Title: M0VD47 Uncharacterized protein, Hordeum vulgare

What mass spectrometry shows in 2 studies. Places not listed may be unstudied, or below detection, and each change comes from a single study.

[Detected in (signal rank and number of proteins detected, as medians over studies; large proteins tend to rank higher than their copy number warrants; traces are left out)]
root tip [#210 of 3900 (1 study)]
root [#160 of 1900 (1 study)]
shoot [#160 of 1800 (1 study)]

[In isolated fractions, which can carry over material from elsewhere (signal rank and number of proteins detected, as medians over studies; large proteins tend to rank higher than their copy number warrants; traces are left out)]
root tip, chromosome-depleted fraction [#40 of 4200 (1 study)]
root tip, chromosomes [#100 of 3400 (1 study)]